Title: Kidney metabolites in septic versus sham mice given 12C-serine (positive-ion LC-MS)

Mice had cecal ligation and puncture (CLP), a model of polymicrobial sepsis, or sham surgery. Both groups were gavaged with 500 mg/kg unlabelled serine at 6 and 18 hours, and kidneys were harvested at 24 hours after PBS perfusion. Serine feeds one-carbon metabolism, glycine and phospholipid synthesis.

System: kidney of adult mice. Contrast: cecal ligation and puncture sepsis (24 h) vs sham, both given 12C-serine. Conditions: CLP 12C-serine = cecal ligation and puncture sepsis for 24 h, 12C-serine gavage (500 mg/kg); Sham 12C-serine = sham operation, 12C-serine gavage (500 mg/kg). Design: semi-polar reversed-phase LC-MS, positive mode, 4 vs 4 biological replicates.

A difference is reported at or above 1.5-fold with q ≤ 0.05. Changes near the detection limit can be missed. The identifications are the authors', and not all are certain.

Of 109 compounds compared, 12 were higher and 24 lower in “CLP 12C-serine” than in “Sham 12C-serine”.

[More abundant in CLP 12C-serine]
Molecule,Fold change,Replicates agreeing
N-Acetylhistamine,73-fold,4/4
N8-Acetylspermidine,12-fold,4/4
Methylimidazoleacetic acid,7.8-fold,4/4
Phosphocholine,4.5-fold,4/4
Nicotinic acid,4.4-fold,4/4
Tyrosylalanine,2.4-fold,4/4
Alanyltyrosine,2.3-fold,4/4
"N3,N4-Dimethylarginine",2.1-fold,4/4
Leucylalanine,2.1-fold,4/4
Histidine,2.1-fold,4/4
Glycylproline,1.8-fold,4/4
Valine,1.5-fold,4/4

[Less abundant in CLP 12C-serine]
Name,Fold change,Replicates agreeing
Nicotinamide N-oxide,56-fold,4/4
Trigonelline,9.5-fold,4/4
3-Hydroxyhippuric acid,6-fold,4/4
5-Hydroxylysine,5.7-fold,4/4
CAR 2:0,4.2-fold,4/4
CAR 4:0,3.6-fold,4/4
3-Ureidopropionic acid,3.6-fold,4/4
N-Acetylornithine,3.5-fold,4/4
Isovalerylcarnitine or 2-Methylbutyroylcarnitine,3.4-fold,4/4
Cystine,2.7-fold,4/4
Anserine or Homocarnosine,2.7-fold,4/4
Pyridoxamine,2.6-fold,4/4
3-(3-Pyridinyl)propanoic acid,2.5-fold,4/4
CAR 5:1,2.4-fold,4/4
Adenine,2.4-fold,4/4
Glycerol 3-phosphate,2.1-fold,4/4
Adenosine,2-fold,4/4
N-Acetylglutamine,1.9-fold,4/4
Guanidoacetic acid,1.8-fold,4/4
Carnitine,1.7-fold,4/4
4-Hydroxyproline,1.6-fold,4/4
Riboflavin,1.6-fold,4/4
2-Amino-3-methoxybenzoic acid,1.6-fold,4/4
Hypoxanthine,1.5-fold,4/4

The acetylated amines N-acetylhistamine and N8-acetylspermidine rise, while carnitine and short-chain acylcarnitines (CAR 2:0, 4:0, 5:1) fall, as do the niacin-derived metabolites nicotinamide N-oxide and trigonelline. The N-acetylhistamine and phosphocholine increases are much weaker in septic mice given water or 13C-serine. They may therefore reflect variable sepsis severity or an effect specific to this group rather than sepsis alone.